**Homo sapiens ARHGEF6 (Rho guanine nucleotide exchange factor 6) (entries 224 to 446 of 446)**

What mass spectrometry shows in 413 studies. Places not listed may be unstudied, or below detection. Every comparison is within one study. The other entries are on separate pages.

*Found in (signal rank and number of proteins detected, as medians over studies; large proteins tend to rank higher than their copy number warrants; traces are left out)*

  MRC-5 cells — rank 3500 of 5900 (1 study)
  fibroblasts — rank 4000 of 7500 (2 studies, 3200 to 4800)
  transplanted colon organoids — rank 3800 of 6700 (1 study)
  OPM-2 cells — rank 4200 of 8100 (1 study)
  AsPC-1 cells — rank 3800 of 6700 (1 study)
  left atrium — rank 3400 of 5300 (1 study)
  K029A cells — rank 3700 of 6300 (1 study)
  Merkel cell carcinoma xenograft tumor (Homo sapiens with Mus musculus) — rank 4900 of 11000 (1 study)
  tumor — rank 3700 of 6200 (1 study)
  GSC456 glioblastoma stem cells — rank 3900 of 7000 (1 study)
  aortic endothelial cells — rank 4400 of 8600 (1 study)
  MD55A3 cells — rank 4200 of 7700 (1 study)
  lung endothelial cells — rank 4400 of 8500 (1 study)
  DAOY cells — rank 4100 of 7000 (1 study)
  HFFF-TERT fibroblasts (Homo sapiens with Human betaherpesvirus 5) — rank 4100 of 7000 (2 studies, 3600 to 4500)
  thoracic aorta — rank 4000 of 6800 (1 study)
  gingival fibroblasts (Homo sapiens with Human alphaherpesvirus 1) — rank 3500 of 5200 (1 study)
  articular chondrocytes — rank 4100 of 7200 (1 study)
  HPNE cells — rank 3500 of 4900 (1 study)
  MRC-5 cells (Homo sapiens with Simian adenovirus Y25 with Severe acute respiratory syndrome coronavirus 2) — rank 3800 of 5900 (1 study)
  MCF-7 cells — rank 4300 of 7400 (3 studies, 1300 to 4700)
  retinal pigment epithelium — rank 4200 of 7100 (1 study)
  medulloblastoma tumor — rank 4500 of 8300 (1 study)
  kidney endothelial cells — rank 4600 of 8500 (1 study)
  induced neurons — rank 4500 of 8100 (2 studies, 3800 to 5300)
  HEK293 cells — rank 4300 of 7300 (9 studies, middle half 4000 to 5300)
  pancreas — rank 4100 of 6200 (1 study)
  HepG2 cells — rank 4800 of 8500 (3 studies, 1500 to 5500)
  MDA-MB-231 cells — rank 5100 of 9300 (2 studies, 4200 to 6000)
  induced pluripotent stem cells — rank 4900 of 8600 (2 studies, 4000 to 5800)
  SH-SY5Y cells — rank 5100 of 9400 (5 studies, 2500 to 6400)
  medulloblastoma — rank 4700 of 7700 (2 studies, 4500 to 4800)
  HEK293T cells — rank 4700 of 7800 (9 studies, middle half 4400 to 4900)
  myocardium — rank 4100 of 6000 (1 study)
  endothelial colony forming cells — rank 4900 of 8300 (1 study)
  PEO1 cells — rank 4300 of 6300 (1 study)
  brain endothelial cells — rank 5000 of 8500 (1 study)
  iPSC-derived neuronal cells — rank 4800 of 7600 (1 study)
  embryonic stem cells — rank 5300 of 9200 (2 studies, 5100 to 5400)
  osteoblasts — rank 4600 of 7100 (1 study)
  pancreatic neuroendocrine neoplasm — rank 4700 of 7000 (1 study)
  iPSC-derived neural cells — rank 5200 of 8300 (1 study)
  LS180 cells — rank 6000 of 11000 (1 study)
  giant cell tumor of bone cells — rank 4900 of 7000 (1 study)
  kidney tubular epithelial cells — rank 5700 of 9200 (1 study)
  foreskin fibroblasts — rank 5600 of 8800 (1 study)
  HT-1080 cells — rank 5600 of 8500 (2 studies, 5400 to 5900)
  MEL202 R625G-DEG cells — rank 5500 of 7900 (1 study)
  COR-L24 cells — rank 5700 of 8500 (1 study)
  T-REx-293 cells — rank 5900 of 8900 (1 study)
  KCNR cells — rank 5800 of 8700 (1 study)
  Mast97 cells — rank 6000 of 8700 (1 study)
  IMR-90 cells — rank 5900 of 8500 (1 study)
  PC-3 cells — rank 6300 of 9000 (1 study)

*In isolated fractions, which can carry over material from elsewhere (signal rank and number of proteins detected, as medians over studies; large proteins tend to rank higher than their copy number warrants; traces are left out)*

  OMM2.5 cells, extracellular vesicles — rank 270 of 1600 (1 study)
  primary NK cells, extracellular vesicles — rank 450 of 1700 (1 study)
  Jurkat cells, extracellular vesicles — rank 730 of 4600 (1 study)
  angular gyrus, sarkosyl-insoluble fraction — rank 730 of 4000 (1 study)
  LAPC-4 cells, extracellular vesicles — rank 1200 of 5600 (1 study)
  engineered vascular tissue, ECM-enriched extract (guanidine) — rank 1900 of 7800 (1 study)

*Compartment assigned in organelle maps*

  cytosol (UniProt gives cell projection and lamellipodium) — NCI-H2009 cells, THP-1 cells
  centrosome (UniProt gives cell projection and lamellipodium) — HEK293 cells
  plasma membrane (UniProt gives cell projection and lamellipodium) — HEK293 cells

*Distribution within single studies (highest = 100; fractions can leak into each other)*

  haematopoietic and lymphoid cancer cell lines 100, bone cancer cell lines 35, kidney cancer cell lines 34, central nervous system cancer cell lines 31, down to endometrium cancer cell lines 15
  HCC1569 cells 100, LCC2 cells 27, SK-BR-3 cells 26, HCC1187 cells 15, down to MCF7 cells 7
  T47D cells 100, MDA-MB-157 cells 45, HCC1419 cells 28, HCC38 cells 21, down to BT-20 cells 13
  MDA-MB-468 cells 100, HCC2157 cells 89, HCC1599 cells 25, MDA-MB-453 cells 24, down to SUM185PE cells 21
  Kupffer cells 100, liver sinusoidal endothelial cells 10
  BEL-1 cells cell surface 100, KOPN-8 cells cell surface 79, SUP-B15 cells cell surface 34, SEM cells cell surface 26, down to RS4;11 cells cell surface 16
  OCI-AML2 cells 100, ME-1 cells 99, Kasumi-1 cells 94, RS4;11 cells 76, down to SD-1 cells 22
  A375 cells 100, SK-MEL-3 cells 78, SK-MEL-1 cells 59, G-361 cells 53, down to SH-4 cells 33
  MOLT-13 cells 100, Kasumi-10 cells 89, RPMI-8402 cells 85, TALL-104 cells 81, down to CCRF-SB cells 25
  Jurkat cells 100, HEK293T cells 4, SK-N-AS cells 4, CAL-33 cells 3
  Jurkat cells 100, K562 cells 13, SK-MEL-2 cells 5, LPS141 cells 3, down to SK-MEL-147 cells 3
  Panc 10.05 cells 100, AsPC-1 cells 77, PANC-1 cells 51, MIA PaCa-2 cells 24, down to SW1990 cells 13
  Jurkat cells 100, GAMG cells 1, LNCaP cells 1, U2OS cells 1, down to K562 cells 1
  NOMO-1 cells 100, MOLM-16 cells 63, K562 cells 17

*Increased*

  22Rv1 prostate cancer cells vs benign RWPE-1 cells, both in MEM [human 22Rv1 prostate cancer cells vs human RWPE-1 benign prostate epithelial cells]: quantified only in 22Rv1 (n=3)
  osteogenic induction for 14 days vs growth medium (day 0), mock control cells [human ASC/TERT1 adipose-derived mesenchymal stem cells carrying an empty vector]: 1.7x (n=3)
  osteogenic induction for 14 days vs growth medium (day 0), control shRNA cells [human ASC/TERT1 adipose-derived mesenchymal stem cells carrying a control shRNA vector]: 1.5x (n=3)
  24 h after induction vs uninduced, both DMSO vehicle [chromatin fraction of human BLaER1 cells]: 1.8x (n=3)
  inflamed Crohn's disease vs non-IBD control [colon mucosa from surgical resections of humans]: 1.7x (n=8)
  cortical organoids (IDMA medium) vs undifferentiated iPSCs [10-week cortical organoids differentiated from human induced pluripotent stem cells vs human induced pluripotent stem cells (UCLiOO017-A-1 line)]: quantified only in IDMA organoid (n=3)
  LIN28B siRNA vs non-targeting control siRNA [human Daoy medulloblastoma cells]: 1.9x (n=3)
  rosiglitazone vs solvent control [adipocytes differentiated in culture from stromal vascular fraction cells of human subcutaneous adipose tissue]: 1.6x (n=7)
  YRDC knockdown vs control knockdown, both in high threonine medium [human GSC456 glioblastoma stem cells]: 1.7x (n=4)
  COX6B1 knockout vs wild type [human HEK293 cells]: 1.8x (n=3)
  ATP5F1B knockout vs wild type [human HEK293 cells]: 1.5x (n=3)
  chronic heat stress 39 °C for 4 days vs 37 °C, Hsp90α knockout [human HEK293T cells]: 1.6x (n=3)
  chronic heat stress 39 °C for 4 days vs 37 °C, Hsp90β knockout [human HEK293T cells]: 2x (n=3)
  RSL3 vs vehicle (DMSO) [human HT-1080 fibrosarcoma cells]: 1.4x (n=3)
  replicative senescent vs proliferative [NP-40-insoluble fraction of human IMR90 lung fibroblasts]: 2.1x (n=4)
  replicative senescent vs proliferative, both ATP-supplemented [NP-40-insoluble fraction of human IMR90 lung fibroblasts]: 1.7x (n=4)
  replicative senescent vs proliferative [total lysate of human IMR90 lung fibroblasts]: quantified only in Senescent (n=4)
  serum starvation (0.01% FBS, 1 day) vs complete medium [proliferative early-passage human IMR90 lung fibroblasts]: 2.5x (n=3)
  replicative senescence vs proliferative cells [human IMR90 lung fibroblasts]: 2x (n=4)
  replicative senescence vs proliferative [human IMR90 lung fibroblasts]: 1.6x (n=4)
  replicative senescence vs proliferative, both treated with 8 uM Bortezomib for 4 h [human IMR90 lung fibroblasts]: 1.6x (n=4)
  Ngn2-induced neurons (18 days) vs hiPSCs [human hiPSC-derived Ngn2-induced neurons vs human hiPSCs]: 8.9x (n=2)
  day 4 vs day 0 of neuronal differentiation [H9 human embryonic stem cells differentiating into induced neurons by NGN2 induction]: 1.4x (n=2)
  day 6 vs day 0 of neuronal differentiation [H9 human embryonic stem cells differentiating into induced neurons by NGN2 induction]: 1.3x (n=2)
  day 10 vs day 0 of neuronal differentiation [H9 human embryonic stem cells differentiating into induced neurons by NGN2 induction]: 1.4x (n=2)
  day 12 vs day 0 of neuronal differentiation [H9 human embryonic stem cells differentiating into induced neurons by NGN2 induction]: 1.3x (n=2)
  differentiation day 2 (48 h) vs proliferating myoblasts (day -1) [immortalized human KM155C25 skeletal muscle satellite cells]: 1.3x (n=3)
  differentiation day 3 (72 h) vs proliferating myoblasts (day -1) [immortalized human KM155C25 skeletal muscle satellite cells]: 1.5x (n=3)
  differentiation day 4 (96 h) vs proliferating myoblasts (day -1) [immortalized human KM155C25 skeletal muscle satellite cells]: 1.4x (n=3)
  long-term estrogen-deprived (LTED) cells in their own estrogen-free medium vs parental cells in normal medium [human MCF7 breast cancer cells]: 3x (n=3)
  IFNγ (250 U/ml, 48 h) vs untreated [human MD55A3 melanoma cells]: 7.2x (n=2)
  palbociclib (7 days) vs DMSO, in serum-containing medium [human MDA-MB-231 breast cancer cells]: 1.7x (n=2)
  palbociclib (7 days) vs DMSO, serum-free medium for the last 24 h [human MDA-MB-231 breast cancer cells]: 1.4x (n=3)
  PMA (96 h) vs untreated [human MO3.13 oligodendroglial cell line]: 2.5x (n=3)
  PMA vs untreated [human MO3.13 oligodendroglial cell line]: 1.8x (n=3)
  IGF1 supplementation vs none, day 3 of differentiation [primary human myotubes differentiated in culture from skeletal muscle myoblasts in serum-free medium]: 1.6x (n=4)
  day 10 vs day 1 of differentiation, without IGF1 [primary human myotubes differentiated in culture from skeletal muscle myoblasts in serum-free medium]: 3.2x (n=4)
  day 10 vs day 1 of differentiation, with IGF1 [primary human myotubes differentiated in culture from skeletal muscle myoblasts in serum-free medium]: 1.8x (n=4)
  RMC-7977 (168 h) vs DMSO [human PANC-1 pancreatic cancer cells]: 1.8x (n=3)
  PC3 prostate cancer cells vs benign RWPE-1 cells, both in MEM [human PC3 prostate cancer cells vs human RWPE-1 benign prostate epithelial cells]: quantified only in PC3 (n=3)
  STAU1 knockdown vs control [human RD embryonal rhabdomyosarcoma cells]: 2.6x (n=3)
  day 3 vs day 0 of neuronal induction, 2D culture [human ReNcell neural stem cells differentiated into neurons]: 1.7x (n=2)
  day 8 vs day 0 of neuronal induction, 2D culture [human ReNcell neural stem cells differentiated into neurons]: 2.1x (n=2)
  day 18 vs day 0 of neuronal induction, 2D culture [human ReNcell neural stem cells differentiated into neurons]: 2.6x (n=2)
  day 8 vs day 0 of neuronal induction, 3D culture [human ReNcell neural stem cells differentiated into neurons]: 1.4x (n=2)
  day 18 vs day 0 of neuronal induction, 3D culture [human ReNcell neural stem cells differentiated into neurons]: 1.4x (n=2)
  rosiglitazone vs DMSO (4 days) [in vitro differentiated human SGBS adipocytes]: 1.7x (n=4)
  10 µM TBBPA vs DMSO (4 days) [in vitro differentiated human SGBS adipocytes]: 1.7x (n=4)
  10 µM TCBPA vs DMSO (4 days) [in vitro differentiated human SGBS adipocytes]: 1.5x (n=4)
  rosiglitazone vs DMSO (8 days) [in vitro differentiated human SGBS adipocytes]: 2x (n=3)
  2 days after wounding vs 1 day after wounding [full-thickness skin biopsies from leg wounds of healthy older adults]: 1.5x (n=14)
  periprosthetic joint infection vs non-infectious arthroplasty failure [sonicate fluid from arthroplasty components removed at revision surgery from people]: 2.2x (n=24)
  10 µM L41 (72 h) vs untreated [human U251 glioblastoma cells]: 1.6x (n=3)
  IDN-6556 added to TNF plus Smac mimetic (7 h) [culture supernatant of human U937 cells]: 2.3x (n=4)
  MS chronic inactive lesion vs control white matter [laser-microdissected formalin-fixed post-mortem human brain tissue]: 3.7x (n=3)
  MS chronic inactive lesion vs MS periplaque white matter [laser-microdissected formalin-fixed post-mortem human brain tissue]: 3.9x (n=3)

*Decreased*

  riboflavin-deficient vs 1 µM riboflavin medium, 144 h [human A375 melanoma cells]: 1.6x (n=5)
  EBV infection (2 days) vs uninfected [primary B cells isolated from human peripheral blood and cultured]: 1.4x (n=3)
  EBV infection (4 days) vs uninfected [primary B cells isolated from human peripheral blood and cultured]: 1.5x (n=3)
  EBV infection (7 days) vs uninfected [primary B cells isolated from human peripheral blood and cultured]: 1.5x (n=3)
  EBV infection (14 days) vs uninfected [primary B cells isolated from human peripheral blood and cultured]: 1.7x (n=3)
  EBV infection (28 days) vs uninfected [primary B cells isolated from human peripheral blood and cultured]: 2x (n=3)
  ML-792 (SUMOi) vs DMSO, 24 h after induction [chromatin fraction of human BLaER1 cells]: 2.5x (n=3)
  ARDS vs healthy control [sorted CD14++CD16- classical blood monocytes of adults]: 3.2x (n=4)
  triple-negative breast tumor vs matched adjacent non-tumor tissue [surgically resected breast tissue from patients with triple-negative breast cancer]: 1.7x (n=9)
  doxycycline-induced EWSR1-FLI1 knockdown vs untreated [human CHLA-10 Ewing sarcoma cells with doxycycline-inducible EWSR1-FLI1 shRNA]: 1.5x (n=3)
  48 h after BCR stimulation vs before stimulation [primary chronic lymphocytic leukemia B cells from peripheral blood of patients, cultured ex vivo]: 1.7x (n=6)
  96 h after BCR stimulation vs before stimulation [primary chronic lymphocytic leukemia B cells from peripheral blood of patients, cultured ex vivo]: 2.1x (n=6)
  WEHI-092 (10 µM, 6 h) vs DMSO [human DLD-1 colorectal cancer cells]: 1.6x (n=5)
  WEHI-092 (6 h) vs DMSO [human DLD-1 colorectal adenocarcinoma cells]: 1.6x (n=5)
  embryoid body differentiation vs undifferentiated stem cells [embryoid bodies differentiated from human HS980 embryonic stem cells vs human HS980 embryonic stem cells]: 1.6x (n=3)
  doxycycline-induced EWSR1-FLI1 knockdown vs untreated [human EW-7 Ewing sarcoma cells with doxycycline-inducible EWSR1-FLI1 shRNA]: 1.9x (n=3)
  invasive carcinoma vs FOXJ1-negative epithelium [laser-microdissected epithelial cells from human fallopian tube lesions and high-grade serous carcinoma]: 1.6x (n=6)
  HSV-1 infection 72 h vs 0 h [human gingival fibroblasts cultured in vitro]: 1.9x (n=3)
  L444P GCase overexpression vs empty vector [human Flp-In T-REx HEK293 cells inducibly expressing V5-FLAG-tagged GCase or empty vector]: 1.4x (n=2)
  FLAG-UPF3A overexpression vs wild type [human HEK293 cells]: quantified only in wild type (n=4)
  NDUFB3 knockout vs wild type [human HEK293T cells]: 1.8x (n=3)
  MG132 vs DMSO in cysteine-free medium [human HEK293T cells]: 1.7x (n=4)
  iPSC 201B7 vs parental dermal fibroblasts [human induced pluripotent stem cells 201B7 vs human dermal fibroblasts HDF1388 in culture]: 1.8x (n=3)
  imatinib-resistant ImR vs parental K562, both drug-free [human K562 chronic myeloid leukemia cells and their imatinib-resistant derivative ImR]: 1.6x (n=4)
  differentiated vs undifferentiated, wild type [human SH-SY5Y neuroblastoma cells]: quantified only in Undiff WT (n=3)
  ELX/TEZ/IVA treatment vs baseline before treatment [sputum of people with cystic fibrosis]: 1.8x (n=23)
  postoperative leakage vs no leakage, day 1 after surgery [postoperative abdominal drain fluid from patients after pancreatic surgery]: 1.6x (n=14)
  chronic vs acute stimulation at day 6 [in vitro stimulated primary human T cells]: 1.9x (n=3)
  chronic vs acute stimulation at day 8 [in vitro stimulated primary human T cells]: 1.8x (n=3)
  PMA-differentiated M0 macrophages vs undifferentiated THP-1 monocytes [PMA-differentiated human THP-1 macrophages vs human THP-1 cells]: 3.2x (n=3)
  temozolomide for 6 days vs untreated [human U251 glioblastoma cells under continuous temozolomide treatment]: 6x (n=5)
  temozolomide for 10 days vs untreated [human U251 glioblastoma cells under continuous temozolomide treatment]: 2.2x (n=5)
  temozolomide for 21 days vs untreated [human U251 glioblastoma cells under continuous temozolomide treatment]: 1.7x (n=5)

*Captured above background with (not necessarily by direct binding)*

  anti-PP4C vs IgG, control shRNA [immunoprecipitates from human 59M ovarian cancer cells]: quantified only in ctrl PP4C IP (n=3)
  wild-type KRAS PhastID pull-down vs no-bait control [PhastID proximity-labeling streptavidin pull-downs from human A549 cells]: 12x (n=3)
  KRAS G12D PhastID pull-down vs no-bait control [PhastID proximity-labeling streptavidin pull-downs from human A549 cells]: 4.9x (n=3)
  anti-pS65-Ub IP vs IgG isotype control IP [anti-ubiquitin-pS65 and control IgG immunoprecipitates from frontal cortex of Alzheimer's disease patients]: quantified only in pS65-Ub IP (n=5)
  EGFP-MAST1 truncation mast27 pull-down vs EGFP alone [GFP-Trap pull-downs from human HEK293 cells overexpressing EGFP-tagged constructs]: 780x (n=3)
  EGFP-MAST1 truncation mast116 pull-down vs EGFP alone [GFP-Trap pull-downs from human HEK293 cells overexpressing EGFP-tagged constructs]: 560x (n=3)
  EGFP-MAST1 truncation mast168 pull-down vs EGFP alone [GFP-Trap pull-downs from human HEK293 cells overexpressing EGFP-tagged constructs]: 530x (n=3)
  FLAG-SCRIB pull-down vs control pull-down [anti-FLAG pull-downs from human HEK293T cells]: 4300x (n=9)
  PSMA4-BirA* pull-down vs BirA* alone [streptavidin pull-downs from human HEK293T (Flp-In T-REx 293) cells with tetracycline-induced expression of the biotin ligase BirA*, grown with biotin]: 3.6x (n=4)
  PSMC2-BirA* pull-down vs BirA* alone [streptavidin pull-downs from human HEK293T (Flp-In T-REx 293) cells with tetracycline-induced expression of the biotin ligase BirA*, grown with biotin]: 5.7x (n=4)
  PXN N-terminal proteoform pull-down vs eDHFR control [Virotrap particle anti-FLAG pull-downs from human HEK293T cells]: quantified only in PXN proteoform (n=3)
  wild-type ZFP36L1-APEX2 pull-down vs GFP-APEX2 control [streptavidin pull-downs of APEX2-labelled proteins from human HEK293T cells expressing APEX2 fusion constructs]: 2x (n=3)
  anti-DCAF1 pull-down vs IgG pull-down, VPR08 (300)-treated cells [immunoprecipitates from human JJN3 myeloma cells]: 2x (n=3)
  EV RNA-tagged pull-down vs control, 1 h co-incubation [RNA-binding protein pull-downs from human Jurkat T cells co-incubated with EVs from RBE cells]: 2.2x (n=3)
  UltraID-MALT1 wild type vs UltraID-P2A-MALT1 control [streptavidin pull-downs of biotin-labelled proteins from MALT1-knockout Jurkat cells reconstituted with UltraID constructs]: quantified only in UltraID-MALT1 wt (n=3)
  CXXC1 pull-down vs IgG control [anti-IgG, anti-CXXC1 and anti-SETD1 immunoprecipitations from human multiple myeloma cells]: 4.3x (n=4)
  BirA-KINDLIN3 vs wild type, both with biotin [streptavidin pull-downs from human NB4 promyelocytic leukemia cells differentiated with ATRA for 7 days]: 5.8x (n=3)
  MX2-TurboID fusion vs TurboID released from MX2 (T2A control), both infected with HSV-1 [streptavidin pull-downs of biotinylated proteins from human U87-MG cells expressing doxycycline-induced MX2 constructs with TurboID]: quantified only in MX2 HSV-1 (n=4)

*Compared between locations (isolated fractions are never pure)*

  nucleus vs cytosol, resting cells [Homo sapiens CD4+ T cells]: 4.3x lower (n=3)
  membrane/organelle fraction vs cytosol, resting cells [Homo sapiens CD4+ T cells]: 2.4x lower (n=3)
  CD44-negative GLAST-negative oligodendrocyte-like cells vs CD44-positive GLAST-positive astrocyte-like cells [sorted cells of the IDH1-mutant astrocytoma-derived line LGG275 after growth factor withdrawal]: 1.9x lower (n=3)
  monocytes vs CD8+ T cells [Homo sapiens]: 1.8x higher (n=4)
  ductal organoids vs exocrine tissue [Homo sapiens]: quantified only in Ductal organoids (n=2)
  skull vs vertebra [Homo sapiens]: 1.5x lower (n=15)

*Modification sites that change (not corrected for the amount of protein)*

  S124 phosphorylation (Q15052): SCF (8 min) vs untreated [human skin-derived mast cells cultured from skin]: quantified only in SCF 8 min (n=3)
  S225 phosphorylation (Q15052): MRTX1257 (72 h) vs DMSO [human NCI-H358 lung cancer cells]: 1.3x lower (n=4)
  S225 phosphorylation (Q15052): MRTX1257 (24 h) vs DMSO [human MIA PaCa-2 pancreatic cancer cells]: 1.4x higher (n=4)
  S225 phosphorylation (Q15052): okadaic acid vs untreated [human retinal pigment epithelial cells]: 1.3x lower (n=3)
  S225 phosphorylation (Q15052): SCF (30 min) vs untreated [human skin-derived mast cells cultured from skin]: 1.6x higher (n=3)
  S225 phosphorylation (Q15052): SCF (30 min) vs untreated [human skin-derived mast cells cultured from foreskin tissue]: 1.6x higher (n=3)
  S225 phosphorylation (Q15052): 4 days vs 0 min of differentiation [human pluripotent stem cells differentiating into cerebral organoids]: 1.8x lower (n=4)
  S225 phosphorylation (Q15052): 8 days vs 0 min of differentiation [human pluripotent stem cells differentiating into cerebral organoids]: 2x lower (n=4)
  S488 phosphorylation (Q15052): vvDD-IL2 vaccinia virus infection vs mock [human PANC-1 pancreatic carcinoma cells]: 2.2x lower (n=4)
  S613 phosphorylation (Q15052): 10% serum (10 min) vs untreated [human cardiac myocytes (HCM) in culture]: 4.3x higher (n=4)
  S613 phosphorylation (Q15052): 10% serum (10 min) vs untreated [human ML-1 cells]: 2.2x higher (n=4)
  S640 phosphorylation (Q15052): 30 min anti-IgM stimulation vs unstimulated, both with DMSO solvent [human BL-2 Burkitt lymphoma cells]: 1.8x higher (n=2)
  S640 phosphorylation (Q15052): CRP-XL (10 µg/ml, 5 min) vs resting [washed blood platelets from healthy adult volunteers]: 2.6x higher (n=5)
  S640 phosphorylation (Q15052): 10% serum (10 min) vs untreated [human cardiac myocytes (HCM) in culture]: 2.2x higher (n=4)
  S640 phosphorylation (Q15052): activation for 15 min vs unstimulated [human Jurkat T cells]: 4.5x higher (n=3)
  S640 phosphorylation (Q15052): activation for 6 h vs unstimulated [human Jurkat T cells]: 4.4x higher (n=3)
  S640 phosphorylation (Q15052): activation for 18 h vs unstimulated [human Jurkat T cells]: 9.5x higher (n=3)
  S640 phosphorylation (Q15052): overnight delay vs direct processing, both snap-frozen [mononuclear cells from acute myeloid leukemia patient blood, snap-frozen]: 2.7x lower (n=2)
  S640 phosphorylation (Q15052): 2 µM rosiglitazone vs solvent control [differentiated human SGBS adipocytes at day 12]: quantified only in rosiglitazone (n=4)
  S640 phosphorylation (Q15052): SCF (8 min) vs untreated [human skin-derived mast cells cultured from skin]: 5.5x higher (n=3)
  S649 phosphorylation (Q15052): CRP-XL (10 µg/ml, 5 min) vs resting [washed blood platelets from healthy adult volunteers]: 7.2x higher (n=5)
  S684 phosphorylation (Q15052): CRP-XL (10 µg/ml, 5 min) vs resting [washed blood platelets from healthy adult volunteers]: 1.7x higher (n=5)
  S684 phosphorylation (Q15052): activation for 18 h vs unstimulated [human Jurkat T cells]: 4.2x higher (n=3)
  S684 phosphorylation (Q15052): MRTX1257 (24 h) vs DMSO [human MIA PaCa-2 pancreatic cancer cells]: 1.7x higher (n=4)
  S684 phosphorylation (Q15052): vvDD-IL2 vaccinia virus infection vs mock [human PANC-1 pancreatic carcinoma cells]: 1.8x lower (n=4)
  S684 phosphorylation (Q15052): DYRK1B-SFB overexpression (doxycycline, 36 h) vs DYRK1B control line [human RPE1 epithelial cells]: 1.7x higher (n=2)
  S684 phosphorylation (Q15052): 2 µM rosiglitazone vs solvent control [differentiated human SGBS adipocytes at day 12]: 10x higher (n=4)
  S684 phosphorylation (Q15052): SCF (8 min) vs untreated [human skin-derived mast cells cultured from skin]: 2.1x higher (n=3)
  S684 phosphorylation (Q15052): SCF (30 min) vs untreated [human skin-derived mast cells cultured from skin]: 2.4x higher (n=3)
  S684 phosphorylation (Q15052): SCF (8 min) vs untreated [human skin-derived mast cells cultured from foreskin tissue]: 2.1x higher (n=3)
  S684 phosphorylation (Q15052): SCF (30 min) vs untreated [human skin-derived mast cells cultured from foreskin tissue]: 2.4x higher (n=3)
  Y188 phosphorylation (Q15052): 10% serum (10 min) vs untreated [human cardiac myocytes (HCM) in culture]: 2.2x higher (n=4)
  Y644 phosphorylation (Q15052): 30 min anti-IgM stimulation vs unstimulated, both with DMSO solvent [human BL-2 Burkitt lymphoma cells]: 3.2x higher (n=2)